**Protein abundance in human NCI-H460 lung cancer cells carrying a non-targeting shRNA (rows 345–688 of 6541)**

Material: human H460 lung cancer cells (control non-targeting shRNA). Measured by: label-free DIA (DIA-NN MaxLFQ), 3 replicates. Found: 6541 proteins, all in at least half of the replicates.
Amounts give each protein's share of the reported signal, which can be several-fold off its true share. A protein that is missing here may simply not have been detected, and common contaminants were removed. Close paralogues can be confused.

FEN1 – Flap endonuclease 1 [P39748]  560 ppm
OLA1 – Obg-like ATPase 1 [Q9NTK5]  560 ppm
EIF2S1 – Eukaryotic translation initiation factor 2 subunit 1 [P05198]  560 ppm
HADHA – Trifunctional enzyme subunit alpha, mitochondrial [P40939]  560 ppm
MAGOH/MAGOHB – Protein mago nashi homolog [P61326]  560 ppm
LGALS1 – Galectin-1 [P09382]  560 ppm
RPS26/RPS26P11 – Small ribosomal subunit protein eS26 [P62854]  560 ppm
RPL22 – Large ribosomal subunit protein eL22 [P35268]  550 ppm
SF3B2 – Splicing factor 3B subunit 2 [Q13435]  550 ppm
NACA – Nascent polypeptide-associated complex subunit alpha, muscle-specific form [E9PAV3]  550 ppm
DNAJA2 – DnaJ homolog subfamily A member 2 [O60884]  550 ppm
EIF3B – Eukaryotic translation initiation factor 3 subunit B [P55884]  550 ppm
PSMD13 – 26S proteasome non-ATPase regulatory subunit 13 [Q9UNM6]  550 ppm
PSMA4 – Proteasome subunit alpha type-4 [P25789]  550 ppm
RAD50 – DNA repair protein RAD50 [Q92878]  550 ppm
LASP1 – LIM and SH3 domain protein 1 [Q14847]  550 ppm
PSMD3 – 26S proteasome non-ATPase regulatory subunit 3 [O43242]  540 ppm
UQCRC1 – Cytochrome b-c1 complex subunit 1, mitochondrial [P31930]  540 ppm
RSL1D1 – Ribosomal L1 domain-containing protein 1 [O76021]  540 ppm
ACO2 – Aconitate hydratase, mitochondrial [Q99798]  540 ppm
SRSF9 – Serine/arginine-rich splicing factor 9 [Q13242]  540 ppm
HADH – Hydroxyacyl-coenzyme A dehydrogenase, mitochondrial [Q16836]  540 ppm
RAB7A – Ras-related protein Rab-7a [P51149]  540 ppm
LARS1 – Leucine--tRNA ligase, cytoplasmic [Q9P2J5]  540 ppm
SARNP – SAP domain-containing ribonucleoprotein [P82979]  530 ppm
RAB35 – Ras-related protein Rab-35 [Q15286]  530 ppm
ERH – Enhancer of rudimentary homolog [P84090]  530 ppm
RAB11B – Ras-related protein Rab-11B [Q15907]  530 ppm
SNRPD2 – Small nuclear ribonucleoprotein Sm D2 [P62316]  530 ppm
ACAT1 – Acetyl-CoA acetyltransferase, mitochondrial [P24752]  520 ppm
PPP2R1A – Serine/threonine-protein phosphatase 2A 65 kDa regulatory subunit A alpha isoform [P30153]  520 ppm
AKR1C1 – Aldo-keto reductase family 1 member C1 [Q04828]  520 ppm
ACAT2 – Acetyl-CoA acetyltransferase, cytosolic [Q9BWD1]  520 ppm
ARF3/ARF1 – ADP-ribosylation factor 3 [P61204]  520 ppm
RBBP4 – Histone-binding protein RBBP4 [Q09028]  520 ppm
BUB3 – Mitotic checkpoint protein BUB3 [O43684]  520 ppm
SLC3A2 – Amino acid transporter heavy chain SLC3A2 [P08195]  510 ppm
HNRNPF – Heterogeneous nuclear ribonucleoprotein F [P52597]  510 ppm
RPS10 – Small ribosomal subunit protein eS10 [P46783]  510 ppm
PSMD1 – 26S proteasome non-ATPase regulatory subunit 1 [Q99460]  510 ppm
RALY – RNA-binding protein Raly [Q9UKM9]  510 ppm
RPL35A – Large ribosomal subunit protein eL33 [P18077]  510 ppm
YBX3 – Y-box-binding protein 3 [P16989]  510 ppm
WDR1 – WD repeat-containing protein 1 [O75083]  510 ppm
BSG – Basigin [P35613]  510 ppm
PSMD6 – 26S proteasome non-ATPase regulatory subunit 6 [Q15008]  510 ppm
LSM7 – U6 snRNA-associated Sm-like protein LSm7 [Q9UK45]  510 ppm
ATP5PO – ATP synthase peripheral stalk subunit OSCP, mitochondrial [P48047]  500 ppm
PCNA – Proliferating cell nuclear antigen [P12004]  500 ppm
FH – Fumarate hydratase, mitochondrial [P07954]  500 ppm
PSME3 – Proteasome activator complex subunit 3 [P61289]  500 ppm
RAB1B – Ras-related protein Rab-1B [Q9H0U4]  500 ppm
PSMD12 – 26S proteasome non-ATPase regulatory subunit 12 [O00232]  500 ppm
ARL8B – ADP-ribosylation factor-like protein 8B [Q9NVJ2]  500 ppm
IQGAP1 – Ras GTPase-activating-like protein IQGAP1 [P46940]  500 ppm
CAND1 – Cullin-associated NEDD8-dissociated protein 1 [Q86VP6]  500 ppm
CFL1 – Cofilin-1 [P23528]  500 ppm
PSMC5 – 26S proteasome regulatory subunit 8 [P62195]  500 ppm
CTSC – Dipeptidyl peptidase 1 [P53634]  500 ppm
SRM – Spermidine synthase [P19623]  490 ppm
SNRPD1 – Small nuclear ribonucleoprotein Sm D1 [P62314]  490 ppm
HNRNPH2 – Heterogeneous nuclear ribonucleoprotein H2 [P55795]  490 ppm
ATP5MG – ATP synthase F(0) complex subunit g, mitochondrial [O75964]  490 ppm
RPL9 – Large ribosomal subunit protein uL6 [P32969]  490 ppm
TUBA1B/TUBA1A/TUBA1C – Tubulin alpha-1B chain [P68363]  490 ppm
TMPO – Lamina-associated polypeptide 2, isoform alpha [P42166]  490 ppm
COX5A – Cytochrome c oxidase subunit 5A, mitochondrial [P20674]  490 ppm
UBE2V1 – Ubiquitin-conjugating enzyme E2 variant 1 [Q13404]  490 ppm
NCAPH – Condensin complex subunit 2 [Q15003]  490 ppm
EIF6 – Eukaryotic translation initiation factor 6 [P56537]  490 ppm
COPB1 – Coatomer subunit beta [P53618]  490 ppm
DPY30 – Protein dpy-30 homolog [Q9C005]  480 ppm
HNRNPUL2 – Heterogeneous nuclear ribonucleoprotein U-like protein 2 [Q1KMD3]  480 ppm
MCM4 – DNA replication licensing factor MCM4 [P33991]  480 ppm
VPS26A – Vacuolar protein sorting-associated protein 26A [O75436]  480 ppm
PRKCSH – Glucosidase 2 subunit beta [P14314]  480 ppm
CYCS – Cytochrome c [P99999]  470 ppm
VRK1 – Serine/threonine-protein kinase VRK1 [Q99986]  470 ppm
PYCR1 – Pyrroline-5-carboxylate reductase 1, mitochondrial [P32322]  470 ppm
SPCS2 – Signal peptidase complex subunit 2 [Q15005]  470 ppm
IMPDH2 – Inosine-5'-monophosphate dehydrogenase 2 [P12268]  470 ppm
PSMB3 – Proteasome subunit beta type-3 [P49720]  470 ppm
LMAN2 – Vesicular integral-membrane protein VIP36 [Q12907]  460 ppm
NOP58 – Nucleolar protein 58 [Q9Y2X3]  460 ppm
PSMB6 – Proteasome subunit beta type-6 [P28072]  460 ppm
RAB14 – Ras-related protein Rab-14 [P61106]  460 ppm
CYC1 – Cytochrome c1, heme protein, mitochondrial [P08574]  460 ppm
DDX17 – Probable ATP-dependent RNA helicase DDX17 [Q92841]  460 ppm
CALU – Calumenin [O43852]  460 ppm
PFDN2 – Prefoldin subunit 2 [Q9UHV9]  460 ppm
VPS29 – Vacuolar protein sorting-associated protein 29 [Q9UBQ0]  460 ppm
DUT – Deoxyuridine 5'-triphosphate nucleotidohydrolase, mitochondrial [P33316]  460 ppm
SF3B3 – Splicing factor 3B subunit 3 [Q15393]  450 ppm
API5 – Apoptosis inhibitor 5 [Q9BZZ5]  450 ppm
PYCR2 – Pyrroline-5-carboxylate reductase 2 [Q96C36]  450 ppm
MAPK1 – Mitogen-activated protein kinase 1 [P28482]  450 ppm
RUVBL2 – RuvB-like 2 [Q9Y230]  450 ppm
MTCH2 – Mitochondrial carrier homolog 2 [Q9Y6C9]  450 ppm
DDB1 – DNA damage-binding protein 1 [Q16531]  450 ppm
EZR – Ezrin [P15311]  450 ppm
SNRPA1 – U2 small nuclear ribonucleoprotein A' [P09661]  450 ppm
IPO7 – Importin-7 [O95373]  450 ppm
RPL37A – Large ribosomal subunit protein eL43 [P61513]  440 ppm
BLVRA – Biliverdin reductase A [P53004]  440 ppm
RPS28 – Small ribosomal subunit protein eS28 [P62857]  440 ppm
FKBP4 – Peptidyl-prolyl cis-trans isomerase FKBP4 [Q02790]  440 ppm
TOP2A – DNA topoisomerase 2-alpha [P11388]  440 ppm
CTSD – Cathepsin D [P07339]  440 ppm
HAT1 – Histone acetyltransferase type B catalytic subunit [O14929]  440 ppm
PSMA5 – Proteasome subunit alpha type-5 [P28066]  440 ppm
SRP9 – Signal recognition particle 9 kDa protein [P49458]  440 ppm
SRSF6 – Serine/arginine-rich splicing factor 6 [Q13247]  440 ppm
UROD – Uroporphyrinogen decarboxylase [P06132]  440 ppm
HINT1 – Adenosine 5'-monophosphoramidase HINT1 [P49773]  440 ppm
CELF1 – CUGBP Elav-like family member 1 [Q92879]  440 ppm
SNAP29 – Synaptosomal-associated protein 29 [O95721]  440 ppm
TXNDC17 – Thioredoxin domain-containing protein 17 [Q9BRA2]  440 ppm
UBE2M – NEDD8-conjugating enzyme Ubc12 [P61081]  440 ppm
ABCF1 – ATP-binding cassette sub-family F member 1 [Q8NE71]  440 ppm
RCC2 – Protein RCC2 [Q9P258]  430 ppm
SNRPB – Small nuclear ribonucleoprotein-associated proteins B and B' [P14678]  430 ppm
HNRNPAB – Heterogeneous nuclear ribonucleoprotein A/B [Q99729]  430 ppm
FKBP5 – Peptidyl-prolyl cis-trans isomerase FKBP5 [Q13451]  430 ppm
TKT – Transketolase [P29401]  430 ppm
PRDX2 – Peroxiredoxin-2 [P32119]  430 ppm
LRRC59 – Leucine-rich repeat-containing protein 59 [Q96AG4]  430 ppm
P4HB – Protein disulfide-isomerase [P07237]  430 ppm
EIF3E – Eukaryotic translation initiation factor 3 subunit E [P60228]  430 ppm
HMBS – Porphobilinogen deaminase [P08397]  430 ppm
MRTO4 – mRNA turnover protein 4 homolog [Q9UKD2]  430 ppm
ECI1 – Enoyl-CoA delta isomerase 1, mitochondrial [P42126]  430 ppm
PGAM5 – Serine/threonine-protein phosphatase PGAM5, mitochondrial [Q96HS1]  420 ppm
GCN1 – Stalled ribosome sensor GCN1 [Q92616]  420 ppm
U2SURP – U2 snRNP-associated SURP motif-containing protein [O15042]  420 ppm
THRAP3 – Thyroid hormone receptor-associated protein 3 [Q9Y2W1]  420 ppm
PAFAH1B2 – Platelet-activating factor acetylhydrolase IB subunit alpha2 [P68402]  420 ppm
GSTK1 – Glutathione S-transferase kappa 1 [Q9Y2Q3]  420 ppm
MYH10 – Myosin-10 [P35580]  420 ppm
APEX1 – DNA repair nuclease/redox regulator APEX1 [P27695]  420 ppm
XRCC5 – X-ray repair cross-complementing protein 5 [P13010]  420 ppm
ETF1 – Eukaryotic peptide chain release factor subunit 1 [P62495]  420 ppm
RHOA – Transforming protein RhoA [P61586]  420 ppm
SRSF11 – Serine/arginine-rich splicing factor 11 [Q05519]  420 ppm
NOP56 – Nucleolar protein 56 [O00567]  420 ppm
ATP1A1 – Sodium/potassium-transporting ATPase subunit alpha-1 [P05023]  420 ppm
NAMPT – Nicotinamide phosphoribosyltransferase [P43490]  410 ppm
PSMA3 – Proteasome subunit alpha type-3 [P25788]  410 ppm
GSS – Glutathione synthetase [P48637]  410 ppm
ABCE1 – ATP-binding cassette sub-family E member 1 [P61221]  410 ppm
SYNCRIP – Heterogeneous nuclear ribonucleoprotein Q [O60506]  410 ppm
SNRPA – U1 small nuclear ribonucleoprotein A [P09012]  410 ppm
ANXA7 – Annexin A7 [P20073]  410 ppm
GRHPR – Glyoxylate reductase/hydroxypyruvate reductase [Q9UBQ7]  410 ppm
DLST – Dihydrolipoyllysine-residue succinyltransferase component of 2-oxoglutarate dehydrogenase complex, mitochondrial [P36957]  410 ppm
EIF3I – Eukaryotic translation initiation factor 3 subunit I [Q13347]  410 ppm
SARS1 – Serine--tRNA ligase, cytoplasmic [P49591]  410 ppm
NQO2 – Ribosyldihydronicotinamide dehydrogenase [quinone] [P16083]  410 ppm
GSR – Glutathione reductase, mitochondrial [P00390]  410 ppm
EIF3A – Eukaryotic translation initiation factor 3 subunit A [Q14152]  410 ppm
DBI – Acyl-CoA-binding protein [P07108]  410 ppm
UBE2K – Ubiquitin-conjugating enzyme E2 K [P61086]  410 ppm
YWHAH – 14-3-3 protein eta [Q04917]  400 ppm
KRT19 – Keratin, type I cytoskeletal 19 [P08727]  400 ppm
EIF4A3 – Eukaryotic initiation factor 4A-III [P38919]  400 ppm
PLIN3 – Perilipin-3 [O60664]  400 ppm
EPB41 – Protein 4.1 [P11171]  400 ppm
HEMGN – Hemogen [Q9BXL5]  400 ppm
PDCD6IP – Programmed cell death 6-interacting protein [Q8WUM4]  400 ppm
KARS1 – Lysine--tRNA ligase [Q15046]  400 ppm
EIF3H – Eukaryotic translation initiation factor 3 subunit H [O15372]  400 ppm
TFAM – Transcription factor A, mitochondrial [Q00059]  400 ppm
EFTUD2 – 116 kDa U5 small nuclear ribonucleoprotein component [Q15029]  400 ppm
HSPH1 – Heat shock protein 105 kDa [Q92598]  400 ppm
RAB1A – Ras-related protein Rab-1A [P62820]  400 ppm
SLC1A5 – Neutral amino acid transporter B(0) [Q15758]  400 ppm
ZNF207 – BUB3-interacting and GLEBS motif-containing protein ZNF207 [O43670]  390 ppm
PSMB2 – Proteasome subunit beta type-2 [P49721]  390 ppm
SMARCC2 – SWI/SNF complex subunit SMARCC2 [Q8TAQ2]  390 ppm
IMMT – MICOS complex subunit MIC60 [Q16891]  390 ppm
MAP4 – Microtubule-associated protein 4 [P27816]  390 ppm
PPIL1 – Peptidyl-prolyl cis-trans isomerase-like 1 [Q9Y3C6]  390 ppm
DCTPP1 – dCTP pyrophosphatase 1 [Q9H773]  390 ppm
CARS1 – Cysteine--tRNA ligase, cytoplasmic [P49589]  390 ppm
MGST2 – Microsomal glutathione S-transferase 2 [Q99735]  390 ppm
SFXN1 – Sideroflexin-1 [Q9H9B4]  390 ppm
ACOT7 – Cytosolic acyl coenzyme A thioester hydrolase [O00154]  390 ppm
U2AF2 – Splicing factor U2AF 65 kDa subunit [P26368]  390 ppm
ST13P5 – Putative protein FAM10A5 [Q8NFI4]  390 ppm
AIFM1 – Apoptosis-inducing factor 1, mitochondrial [O95831]  390 ppm
EMD – Emerin [P50402]  390 ppm
RAD23B – UV excision repair protein RAD23 homolog B [P54727]  390 ppm
SEC11A – Signal peptidase complex catalytic subunit SEC11A [P67812]  390 ppm
DDX5 – Probable ATP-dependent RNA helicase DDX5 [P17844]  380 ppm
AP2B1 – AP-2 complex subunit beta [P63010]  380 ppm
CBS – Cystathionine beta-synthase [P35520]  380 ppm
RPL39 – Large ribosomal subunit protein eL39 [P62891]  380 ppm
UBA2 – SUMO-activating enzyme subunit 2 [Q9UBT2]  380 ppm
SEC31A – Protein transport protein Sec31A [O94979]  380 ppm
RCC1 – Regulator of chromosome condensation [P18754]  380 ppm
ERP29 – Endoplasmic reticulum resident protein 29 [P30040]  380 ppm
TSN – Translin [Q15631]  380 ppm
GET3 – ATPase GET3 [O43681]  380 ppm
DAZAP1 – DAZ-associated protein 1 [Q96EP5]  380 ppm
PSMD14 – 26S proteasome non-ATPase regulatory subunit 14 [O00487]  380 ppm
KHDRBS1 – KH domain-containing, RNA-binding, signal transduction-associated protein 1 [Q07666]  380 ppm
H2BC26 – Histone H2B type 3-B [Q8N257]  380 ppm
NSUN2 – RNA cytosine C(5)-methyltransferase NSUN2 [Q08J23]  370 ppm
FECH – Ferrochelatase, mitochondrial [P22830]  370 ppm
COPB2 – Coatomer subunit beta' [P35606]  370 ppm
SRRT – Serrate RNA effector molecule homolog [Q9BXP5]  370 ppm
SMC4 – Structural maintenance of chromosomes protein 4 [Q9NTJ3]  370 ppm
CIAPIN1 – Anamorsin [Q6FI81]  370 ppm
FKBP1A – Peptidyl-prolyl cis-trans isomerase FKBP1A [P62942]  370 ppm
PCK2 – Phosphoenolpyruvate carboxykinase [GTP], mitochondrial [Q16822]  370 ppm
PSMC3 – 26S proteasome regulatory subunit 6A [P17980]  370 ppm
LSM12 – Protein LSM12 [Q3MHD2]  370 ppm
AHSA1 – Activator of 90 kDa heat shock protein ATPase homolog 1 [O95433]  370 ppm
FKBP3 – Peptidyl-prolyl cis-trans isomerase FKBP3 [Q00688]  370 ppm
ACTR2 – Actin-related protein 2 [P61160]  370 ppm
LONP1 – Lon protease homolog, mitochondrial [P36776]  370 ppm
CAP1 – Adenylyl cyclase-associated protein 1 [Q01518]  370 ppm
LAP3 – Cytosol aminopeptidase [P28838]  360 ppm
NNT – NAD(P) transhydrogenase, mitochondrial [Q13423]  360 ppm
CISD1 – CDGSH iron-sulfur domain-containing protein 1 [Q9NZ45]  360 ppm
PTBP3 – Polypyrimidine tract-binding protein 3 [O95758]  360 ppm
DDX39A – ATP-dependent RNA helicase DDX39A [O00148]  360 ppm
MDN1 – Midasin [Q9NU22]  360 ppm
CSTB – Cystatin-B [P04080]  360 ppm
DDX1 – ATP-dependent RNA helicase DDX1 [Q92499]  360 ppm
NAA15 – N-alpha-acetyltransferase 15, NatA auxiliary subunit [Q9BXJ9]  360 ppm
NAT10 – RNA cytidine acetyltransferase [Q9H0A0]  360 ppm
VMA21 – Vacuolar ATPase assembly integral membrane protein VMA21 [Q3ZAQ7]  360 ppm
ELAVL1 – ELAV-like protein 1 [Q15717]  360 ppm
RPS7 – Small ribosomal subunit protein eS7 [P62081]  360 ppm
H1-10 – Histone H1.10 [Q92522]  360 ppm
MCM6 – DNA replication licensing factor MCM6 [Q14566]  360 ppm
PPAT – Amidophosphoribosyltransferase [Q06203]  350 ppm
NDUFS2 – NADH dehydrogenase [ubiquinone] iron-sulfur protein 2, mitochondrial [O75306]  350 ppm
SNRPB2 – U2 small nuclear ribonucleoprotein B'' [P08579]  350 ppm
ETFA – Electron transfer flavoprotein subunit alpha, mitochondrial [P13804]  350 ppm
DNAJC8 – DnaJ homolog subfamily C member 8 [O75937]  350 ppm
MARS1 – Methionine--tRNA ligase, cytoplasmic [P56192]  350 ppm
DDX3X – ATP-dependent RNA helicase DDX3X [O00571]  350 ppm
EIF3F – Eukaryotic translation initiation factor 3 subunit F [O00303]  350 ppm
EEF1E1 – Eukaryotic translation elongation factor 1 epsilon-1 [O43324]  350 ppm
UQCRC2 – Cytochrome b-c1 complex subunit 2, mitochondrial [P22695]  350 ppm
EIF2B1 – Translation initiation factor eIF2B subunit alpha [Q14232]  350 ppm
ATP5F1D – ATP synthase F(1) complex subunit delta, mitochondrial [P30049]  350 ppm
TTLL12 – Tubulin--tyrosine ligase-like protein 12 [Q14166]  350 ppm
H2AC21 – Histone H2A type 2-B [Q8IUE6]  350 ppm
HSPA4L – Heat shock 70 kDa protein 4L [O95757]  350 ppm
SEPTIN7 – Septin-7 [Q16181]  350 ppm
SMS – Spermine synthase [P52788]  350 ppm
GHITM – Growth hormone-inducible transmembrane protein [Q9H3K2]  340 ppm
ACP1 – Low molecular weight phosphotyrosine protein phosphatase [P24666]  340 ppm
RAB33B – Ras-related protein Rab-33B [Q9H082]  340 ppm
WDR43 – WD repeat-containing protein 43 [Q15061]  340 ppm
AIMP2 – Aminoacyl tRNA synthase complex-interacting multifunctional protein 2 [Q13155]  340 ppm
DEK – Protein DEK [P35659]  340 ppm
CAD – Multifunctional protein CAD [P27708]  340 ppm
OTUB1 – Ubiquitin thioesterase OTUB1 [Q96FW1]  340 ppm
DCXR – L-xylulose reductase [Q7Z4W1]  340 ppm
DECR1 – 2,4-dienoyl-CoA reductase [(3E)-enoyl-CoA-producing], mitochondrial [Q16698]  340 ppm
RAB6A – Ras-related protein Rab-6A [P20340]  340 ppm
DNM2 – Dynamin-2 [P50570]  340 ppm
ATP5PD – ATP synthase peripheral stalk subunit d, mitochondrial [O75947]  340 ppm
NANS – N-acetylneuraminate-9-phosphate synthase [Q9NR45]  340 ppm
TGM2 – Protein-glutamine gamma-glutamyltransferase 2 [P21980]  340 ppm
RBM4 – RNA-binding protein 4 [Q9BWF3]  340 ppm
PGAM1 – Phosphoglycerate mutase 1 [P18669]  330 ppm
DAD1 – Dolichyl-diphosphooligosaccharide--protein glycosyltransferase subunit DAD1 [P61803]  330 ppm
UAP1 – UDP-N-acetylhexosamine pyrophosphorylase [Q16222]  330 ppm
CDC42 – Cell division control protein 42 homolog [P60953]  330 ppm
NDUFS1 – NADH-ubiquinone oxidoreductase 75 kDa subunit, mitochondrial [P28331]  330 ppm
SLC16A1 – Monocarboxylate transporter 1 [P53985]  330 ppm
CHCHD2 – Coiled-coil-helix-coiled-coil-helix domain-containing protein 2 [Q9Y6H1]  330 ppm
GNAI2 – Guanine nucleotide-binding protein G(i) subunit alpha-2 [P04899]  330 ppm
ERP44 – Endoplasmic reticulum resident protein 44 [Q9BS26]  330 ppm
CNDP2 – Cytosolic non-specific dipeptidase [Q96KP4]  330 ppm
HDAC2 – Histone deacetylase 2 [Q92769]  330 ppm
ALDH1A1 – Aldehyde dehydrogenase 1A1 [P00352]  330 ppm
SH3BGRL – Adapter SH3BGRL [O75368]  330 ppm
CLIC2 – Chloride intracellular channel protein 2 [O15247]  330 ppm
HDAC1 – Histone deacetylase 1 [Q13547]  330 ppm
ARID3A – AT-rich interactive domain-containing protein 3A [Q99856]  330 ppm
SDHA – Succinate dehydrogenase [ubiquinone] flavoprotein subunit, mitochondrial [P31040]  330 ppm
PRDX5 – Peroxiredoxin-5, mitochondrial [P30044]  330 ppm
SERPINB1 – Leukocyte elastase inhibitor [P30740]  330 ppm
ANP32A – Acidic leucine-rich nuclear phosphoprotein 32 family member A [P39687]  320 ppm
SAE1 – SUMO-activating enzyme subunit 1 [Q9UBE0]  320 ppm
SUMO1 – Small ubiquitin-related modifier 1 [P63165]  320 ppm
CBX3 – Chromobox protein homolog 3 [Q13185]  320 ppm
SORD – Sorbitol dehydrogenase [Q00796]  320 ppm
RECQL – ATP-dependent DNA helicase Q1 [P46063]  320 ppm
BAG6 – Large proline-rich protein BAG6 [P46379]  320 ppm
EIF2S2 – Eukaryotic translation initiation factor 2 subunit 2 [P20042]  320 ppm
PRMT1 – Protein arginine N-methyltransferase 1 [Q99873]  320 ppm
DNM1L – Dynamin-1-like protein [O00429]  320 ppm
SMARCA5 – SWI/SNF-related matrix-associated actin-dependent regulator of chromatin subfamily A member 5 [O60264]  320 ppm
CMBL – Carboxymethylenebutenolidase homolog [Q96DG6]  320 ppm
GSPT1 – Eukaryotic peptide chain release factor GTP-binding subunit ERF3A [P15170]  320 ppm
SURF4 – Surfeit locus protein 4 [O15260]  320 ppm
TNPO1 – Transportin-1 [Q92973]  320 ppm
MYL12B/MYL12A – Myosin regulatory light chain 12B [O14950]  320 ppm
TXNRD1 – Thioredoxin reductase 1, cytoplasmic [Q16881]  320 ppm
MPP1 – 55 kDa erythrocyte membrane protein [Q00013]  320 ppm
PLEC – Plectin [Q15149]  320 ppm
SERPINH1 – Serpin H1 [P50454]  320 ppm
RUVBL1 – RuvB-like 1 [Q9Y265]  320 ppm
PSMD11 – 26S proteasome non-ATPase regulatory subunit 11 [O00231]  320 ppm
PSME2 – Proteasome activator complex subunit 2 [Q9UL46]  320 ppm
MTPN – Myotrophin [P58546]  320 ppm
SUPT16H – FACT complex subunit SPT16 [Q9Y5B9]  310 ppm
EIF5 – Eukaryotic translation initiation factor 5 [P55010]  310 ppm
SSRP1 – FACT complex subunit SSRP1 [Q08945]  310 ppm
HYOU1 – Hypoxia up-regulated protein 1 [Q9Y4L1]  310 ppm
SPN – Leukosialin [P16150]  310 ppm
GLRX3 – Glutaredoxin-3 [O76003]  310 ppm
SNRPF – Small nuclear ribonucleoprotein F [P62306]  310 ppm
LMNB2 – Lamin-B2 [Q03252]  310 ppm
DENR – Density-regulated protein [O43583]  310 ppm
CAT – Catalase [P04040]  310 ppm
ALYREF – THO complex subunit 4 [Q86V81]  310 ppm
CYB5B – Cytochrome b5 type B [O43169]  310 ppm
BOLA2 – BolA-like protein 2 [Q9H3K6]  310 ppm
ISYNA1 – Inositol-3-phosphate synthase 1 [Q9NPH2]  310 ppm
EIF4G1 – Eukaryotic translation initiation factor 4 gamma 1 [Q04637]  310 ppm
XPO5 – Exportin-5 [Q9HAV4]  310 ppm
RAC2 – Ras-related C3 botulinum toxin substrate 2 [P15153]  310 ppm
LMAN1 – Protein ERGIC-53 [P49257]  310 ppm
DLD – Dihydrolipoyl dehydrogenase, mitochondrial [P09622]  310 ppm
PDCD5 – Programmed cell death protein 5 [O14737]  310 ppm
DYNC1H1 – Cytoplasmic dynein 1 heavy chain 1 [Q14204]  310 ppm
UBXN1 – UBX domain-containing protein 1 [Q04323]  310 ppm
TRA2B – Transformer-2 protein homolog beta [P62995]  310 ppm
TMOD1 – Tropomodulin-1 [P28289]  310 ppm
KGD4 – Alpha-ketoglutarate dehydrogenase component 4 [P82909]  310 ppm
BANF1 – Barrier-to-autointegration factor [O75531]  310 ppm
PSMC1 – 26S proteasome regulatory subunit 4 [P62191]  300 ppm
ARCN1 – Coatomer subunit delta [P48444]  300 ppm
EIF1B/EIF1 – Eukaryotic translation initiation factor 1b [O60739]  300 ppm
RPN2 – Dolichyl-diphosphooligosaccharide--protein glycosyltransferase subunit 2 [P04844]  300 ppm
GALE – UDP-glucose 4-epimerase [Q14376]  300 ppm
TMA7 – Translation machinery-associated protein 7 [Q9Y2S6]  300 ppm